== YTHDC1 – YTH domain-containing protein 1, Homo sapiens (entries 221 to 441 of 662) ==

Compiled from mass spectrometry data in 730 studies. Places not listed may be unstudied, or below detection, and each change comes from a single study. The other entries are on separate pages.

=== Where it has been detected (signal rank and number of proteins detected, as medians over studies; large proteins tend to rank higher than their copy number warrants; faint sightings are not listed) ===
  SIG-M5 cells	#2500 of 5800 (1 study)
  LUHMES cells	#2300 of 4700 (2 studies, 1400 to 3200)
  AML cells	#2600 of 6000 (3 studies, 1600 to 3500)
  PL-21 cells	#2500 of 5700 (1 study)
  breast tumor	#2300 of 4900 (3 studies, 1400 to 2400)
  SUP-T1 cells	#1900 of 3100 (1 study)
  pericytes (Homo sapiens with Severe acute respiratory syndrome coronavirus 2)	#2700 of 6500 (1 study)
  C-28/I2 cells	#2100 of 3800 (1 study)
  cerebral organoids	#2600 of 6100 (7 studies, 1700 to 3700)
  Ramos cells	#2500 of 5500 (4 studies, 2000 to 3700)
  HPB-ALL cells	#1900 of 3200 (1 study)
  granulosa cells	#2600 of 5700 (1 study)
  OE33 cells	#2300 of 4600 (2 studies)
  JJN-3 cells	#3100 of 8400 (1 study)
  T cells	#2100 of 3900 (4 studies, 1600 to 2500)
  colon organoids	#3000 of 7500 (1 study)
  astrocytes (Homo sapiens with Severe acute respiratory syndrome coronavirus 2)	#2600 of 5600 (1 study)
  A-498 cells	#3000 of 7400 (1 study)
  OCI-AML5 cells	#2600 of 5900 (1 study)
  P12-ICHIKAWA cells	#2000 of 3300 (1 study)
  PSN1 cells	#3300 of 8900 (1 study)
  MM.1S cells	#2600 of 5600 (8 studies, middle half 2300 to 2900)
  AMO-1 cells	#2200 of 3900 (2 studies, 720 to 3600)
  OCI-Ly1 cells	#3100 of 7900 (1 study)
  pericytes (Homo sapiens with Human immunodeficiency virus 1 with Severe acute respiratory syndrome coronavirus 2)	#2800 of 6500 (1 study)
  Panc-1 cells	#2900 of 7200 (4 studies, 2900 to 3700)
  OCI-AML3 cells	#2300 of 4300 (3 studies, 610 to 2600)
  143B cells	#2300 of 4500 (1 study)
  PC-3 cells	#3000 of 7500 (5 studies, 2400 to 4800)
  ChiPS4 cells	#2200 of 3900 (1 study)
  1321N1 cells	#3600 of 11000 (1 study)
  WM239A cells	#3000 of 7200 (1 study)
  T24 cells	#3100 of 7700 (2 studies, 2700 to 3500)
  HK-2 cells (Homo sapiens with Severe acute respiratory syndrome coronavirus 2)	#2300 of 4300 (1 study)
  iPSC-derived dopaminergic neurons	#3300 of 8800 (1 study)
  EBC-1 cells	#2900 of 7100 (1 study)
  MDA-MB-468 cells	#2900 of 6700 (3 studies, 2600 to 3100)
  Flp-In 293 cells	#3100 of 7700 (1 study)
  bronchial epithelial cells (Homo sapiens with Severe acute respiratory syndrome coronavirus 2)	#2600 of 5400 (1 study)
  LS1034 cells	#3100 of 7900 (1 study)
  limbal epithelial stem cells	#2300 of 4100 (1 study)
  esophagus	#2700 of 6000 (1 study)
  Calu-3 cells	#3100 of 7400 (2 studies, 2400 to 3700)
  chronic lymphocytic leukemia cells	#2300 of 4000 (2 studies, 2200 to 2300)
  COR-L24 cells	#3300 of 8500 (1 study)
  pancreatic tumor	#3200 of 8200 (2 studies, 2900 to 3500)
  LPS141 cells	#2900 of 6600 (1 study)
  astrocytes	#2700 of 5600 (1 study)
  WaGa cells (Homo sapiens with Merkel cell polyomavirus)	#2300 of 4200 (1 study)
  MRC-5 cells	#2100 of 3500 (1 study)
  soleus muscle	#2700 of 5800 (1 study)
  A549 cells (Homo sapiens with Human adenovirus C serotype 5)	#2700 of 5600 (1 study)
  iPSC-derived myoblasts	#2700 of 5700 (1 study)
  iPSC-derived neurons	#3000 of 6800 (6 studies, 2000 to 3500)
  A375 cells	#2800 of 6200 (10 studies, middle half 2400 to 3000)
  SK-MEL-2 cells	#2900 of 6600 (1 study)
  monocytes	#2000 of 3200 (2 studies, 2000 to 2100)
  ML-2 cells	#2800 of 5800 (1 study)
  EGI-1 cells	#2800 of 5800 (1 study)
  THP-1 macrophages	#2700 of 5500 (5 studies, 2200 to 3700)
  NB4 cells	#2600 of 4900 (2 studies, 2500 to 2600)
  HL-60 cells	#2800 of 5800 (2 studies, 2500 to 3100)
  MDA-MB-231 cells	#2700 of 5700 (21 studies, middle half 2400 to 3100)
  SW1990 cells	#3100 of 7000 (1 study)
  HMy2.C1R cells	#3200 of 7700 (1 study)
  SK-OV-3 cells	#2400 of 4400 (2 studies, 2100 to 2800)
  luminal progenitor cells	#2800 of 5800 (1 study)
  NCI-H2030 cells	#2700 of 5600 (2 studies, 1900 to 3500)
  THP-1 cells (Homo sapiens with Semliki Forest virus)	#2600 of 4900 (1 study)
  SK-MEL-239 cells	#2500 of 4700 (1 study)
  IMR-32 cells	#2100 of 3200 (1 study)
  SK-N-SH cells	#2100 of 3300 (1 study)
  KG-1 cells	#2900 of 6000 (1 study)
  A549 cells	#3100 of 7100 (16 studies, middle half 2700 to 3900)
  SeAx cells	#2200 of 3500 (1 study)
  CD34+ bone marrow cells	#2400 of 4100 (1 study)
  peripheral blood leukemia cells	#2800 of 5600 (3 studies, 2300 to 3200)
  SW480 cells	#3100 of 6900 (7 studies, 1800 to 4600)
  SK-BR-3 cells	#2800 of 5700 (2 studies, 2500 to 3100)
  cervical squamous cell carcinoma cells	#3000 of 6300 (1 study)
  LOUCY cells	#2200 of 3600 (1 study)
  U2OS cells	#3000 of 6500 (14 studies, middle half 2400 to 3600)
  MCF-7 cells	#3100 of 6900 (15 studies, middle half 2000 to 3500)
  monocyte-derived macrophages	#2800 of 5700 (3 studies, 2600 to 3400)
  A549 cells (Homo sapiens with Influenza B virus)	#2700 of 5300 (1 study)
  T47D cells	#2800 of 5700 (4 studies, 1700 to 4100)
  DLD-1 cells	#2600 of 4600 (7 studies, 1200 to 3700)
  peripheral blood mononuclear cells	#2900 of 5900 (3 studies, 2600 to 3100)
  HCCLM3 cells	#2900 of 5800 (1 study)
  brain endothelial cells	#3500 of 8500 (1 study)
  OV81.2 cells	#3200 of 7200 (1 study)
  cardiac organoids	#2700 of 5100 (2 studies, 1900 to 3500)
  Calu-3 cells (Homo sapiens with Severe acute respiratory syndrome coronavirus 2)	#3300 of 7400 (3 studies, 2800 to 3700)
  cortical organoids	#2600 of 4900 (4 studies, 1700 to 3800)
  MDA-MB-231-LM2 cells	#2800 of 5600 (1 study)
  fibroblasts (Homo sapiens with Murine respirovirus)	#3200 of 7300 (1 study)
  kidney endothelial cells	#3500 of 8500 (1 study)
  Expi293F cells	#2200 of 3400 (1 study)
  blastocyst	#2900 of 5800 (1 study)
  pancreatic tumor epithelium	#2100 of 3200 (1 study)
  A549-ACE2 cells (Homo sapiens with Severe acute respiratory syndrome coronavirus 2)	#2900 of 5700 (3 studies, 1900 to 3400)
  A2780 cells	#3300 of 7300 (3 studies, 2400 to 3300)
  aortic endothelial cells	#3500 of 8600 (1 study)
  HepG2 cells	#3200 of 7200 (15 studies, middle half 2600 to 3800)
  SW48 cells	#2200 of 3400 (1 study)
  fibroblasts	#3300 of 7300 (3 studies, 2600 to 4800)
  BT-474 cells	#2900 of 5600 (3 studies, 1900 to 3300)
  Caco-2 cells	#2800 of 5200 (3 studies, 2600 to 2900)
  HT-1080 cells	#3000 of 6200 (2 studies, 2800 to 3300)
  cardiac microtissue	#2200 of 3300 (1 study)
  iPSC-derived endothelial cells	#3200 of 6700 (1 study)
  bronchial epithelial cells (Homo sapiens with Severe acute respiratory syndrome-related coronavirus)	#2900 of 5400 (1 study)
  bone marrow plasma cells	#2700 of 4900 (2 studies, 2600 to 2800)
  MOLT-16 cells	#2300 of 3400 (1 study)
  HEK293 Flp-In cells	#3600 of 8400 (1 study)
  A549-hACE2 cells (Homo sapiens with Severe acute respiratory syndrome coronavirus 2)	#3200 of 6700 (1 study)
  SUM159PT cells	#2900 of 5600 (5 studies, 2200 to 3700)
  iPSC-derived microglia	#3200 of 6700 (2 studies, 3000 to 3400)
  NCI-H929 cells	#3600 of 8500 (1 study)
  coronary artery smooth muscle cells	#2500 of 4000 (1 study)
  MCF10A cells	#3200 of 6800 (6 studies, 1600 to 4400)
  A549-ACE2 cells	#2900 of 5700 (3 studies, 1900 to 3800)
  K562 cells	#3300 of 6900 (17 studies, middle half 2600 to 3800)
  SK-N-SH cells (Homo sapiens with West Nile virus)	#2200 of 3200 (1 study)
  cancer cell lines	#3300 of 6900 (2 studies, 2800 to 3800)
  QBI-293 cells	#3300 of 7000 (1 study)
  HFF-1 cells	#3300 of 7200 (2 studies, 3300 to 3400)
  A549-hACE2 cells	#3200 of 6700 (1 study)
  iPSC-derived cardiomyocytes	#3100 of 6200 (5 studies, 2100 to 3700)
  mobilized peripheral blood CD34+ cells	#3600 of 8300 (1 study)
  imBMEP-A cells	#2300 of 3500 (1 study)
  lung endothelial cells	#3600 of 8500 (1 study)
  U251 cells	#2900 of 5400 (3 studies, 2100 to 3800)
  SK-N-BE(2) cells	#3200 of 6600 (2 studies, 2300 to 4100)
  A549 cells (Homo sapiens with Severe acute respiratory syndrome coronavirus 2)	#2700 of 4500 (3 studies, 2400 to 2800)
  mammary epithelial and breast cancer cell lines	#2600 of 4300 (1 study)
  HSB-2 cells	#2300 of 3300 (1 study)
  U-87 MG cells	#3400 of 7400 (3 studies, 1200 to 3500)
  QH cells	#2400 of 3500 (1 study)
  HUVEC	#3400 of 7500 (4 studies, 3400 to 3700)
  adrenal gland	#3300 of 6900 (2 studies, 2900 to 3700)
  BT-20 cells	#3600 of 8100 (1 study)
  lentoid bodies	#3700 of 8700 (1 study)
  skin fibroblasts	#3400 of 7300 (2 studies, 3100 to 3700)
  peripheral blood leukocytes	#2600 of 4100 (1 study)
  PEER cells	#2300 of 3400 (1 study)
  DU145 cells	#3200 of 6200 (2 studies, 3000 to 3300)
  OECM-1 cells	#3300 of 6700 (1 study)
  Caco-2 cells (Homo sapiens with Severe acute respiratory syndrome coronavirus 2)	#2900 of 5100 (4 studies, 2600 to 3200)
  SKOV3-IP1 cells	#3200 of 6300 (1 study)
  HFFF-TERT fibroblasts	#3400 of 6900 (2 studies, 3200 to 3500)
  intestinal epithelial cell monolayers	#3000 of 5500 (1 study)
  endothelial colony forming cells	#3700 of 8300 (1 study)
  HFF-1 cells (Homo sapiens with Human betaherpesvirus 5)	#2900 of 5100 (1 study)
  AGS cells	#3000 of 5300 (3 studies, 2600 to 3200)
  AC16 cells (Homo sapiens with Severe acute respiratory syndrome coronavirus 2)	#2700 of 4400 (1 study)
  testis	#3100 of 5700 (1 study)
  CCRF-CEM cells	#2500 of 3600 (1 study)
  HepAD38 cells	#2700 of 4400 (1 study)
  iPSC-derived astrocytes	#3400 of 6900 (3 studies, 3000 to 4100)
  leukemic stem/progenitor cells	#3700 of 7800 (1 study)
  neuroblastoma cells	#2600 of 3800 (1 study)
  dermal microvascular endothelial cells	#3400 of 6700 (2 studies)
  choroid plexus organoids	#3300 of 6300 (1 study)
  LNCaP cells	#3400 of 6500 (4 studies, 2900 to 3700)
  SW480 and SW620 cells	#2500 of 3700 (1 study)
  liver endothelial cells	#3900 of 8400 (1 study)
  enteroids	#3300 of 6300 (1 study)
  CuFi-5 cells	#2600 of 3700 (1 study)
  cardiac endothelial cells	#3900 of 8400 (1 study)
  breast	#3500 of 6600 (2 studies, 2200 to 4800)
  BeWo b30 cells	#2700 of 4000 (1 study)
  melanoma	#3700 of 7300 (1 study)
  HMC3 cells	#3900 of 8100 (2 studies, 2700 to 5000)
  TEX cells	#3600 of 6800 (1 study)
  SNU-C5 cells	#3900 of 8000 (1 study)
  liver sinusoidal endothelial cells	#3600 of 6800 (1 study)
  dentate gyrus	#3000 of 4900 (1 study)
  HCT-15 cells	#3300 of 5900 (2 studies, 3200 to 3500)
  colorectal cancer organoids	#3500 of 6300 (2 studies, 3300 to 3600)
  HFFF-TERT fibroblasts (Homo sapiens with Vaccinia virus)	#3600 of 6900 (2 studies, 3400 to 3800)
  craniopharyngioma	#3200 of 5300 (1 study)
  SNU-C5 cells (Homo sapiens with Escherichia coli)	#4200 of 9100 (1 study)
  blood outgrowth endothelial cells	#4000 of 8300 (1 study)
  induced hepatocytes	#3400 of 5900 (1 study)
  Hs 578T cells	#3300 of 5600 (2 studies, 2900 to 3700)
  dermal fibroblasts	#3600 of 6400 (3 studies, 3200 to 4100)
  exocrine pancreas parenchyma	#3400 of 5900 (1 study)
  DKFZ-BT40 cells	#3400 of 5600 (1 study)
  OVSAHO cells	#3200 of 5000 (1 study)
  SK-N-BE(2)-C cells	#3100 of 4700 (1 study)
  umbilical vein endothelial cells	#3500 of 5900 (3 studies, 2000 to 4700)
  AML blasts	#3500 of 5800 (2 studies, 2500 to 4400)
  SaOS-2 cells	#3300 of 5400 (2 studies, 1900 to 4800)
  GAMG cells	#3900 of 7400 (1 study)
  stem cell-derived islets	#3100 of 4700 (1 study)
  N/TERT keratinocytes	#3200 of 4700 (1 study)
  neural stem cells	#4200 of 8400 (2 studies, 2700 to 5700)
  SW1463 cells	#4300 of 8600 (1 study)
  prefrontal cortex	#4300 of 8500 (1 study)
  BJ-5ta cells	#3700 of 6400 (1 study)
  KM12SM cells	#3900 of 6700 (1 study)
  NT2-D1 cells	#3300 of 4800 (1 study)
  HPNE cells	#3400 of 4900 (1 study)
  glioblastoma cells	#4100 of 7200 (3 studies, 3600 to 6000)
  liver spheroids	#3700 of 5900 (1 study)
  A549-ACE2 cells (Homo sapiens with Severe acute respiratory syndrome-related coronavirus)	#3700 of 5700 (1 study)
  LM2 cells	#4200 of 7400 (1 study)
  transplanted colon organoids	#4000 of 6700 (1 study)
  2-cell embryo	#3800 of 6100 (1 study)
  A375R cells	#3700 of 5600 (1 study)
  colon goblet cells	#4100 of 6800 (1 study)
  ovarian tumor	#4200 of 7300 (3 studies, 2800 to 4200)
  pancreatic stroma	#3600 of 5300 (1 study)
  DKFZ-BT66 cells	#3800 of 5700 (1 study)
  mammary xenograft tumor (Homo sapiens with Mus musculus)	#4600 of 8100 (1 study)
  liver metastasis	#4300 of 7000 (1 study)
  tumor pericytes	#3800 of 5600 (1 study)
  colon cancer cells	#4000 of 6100 (1 study)
  IMR-90 cells	#4500 of 7500 (1 study)
  organotypic epidermis	#4300 of 6700 (1 study)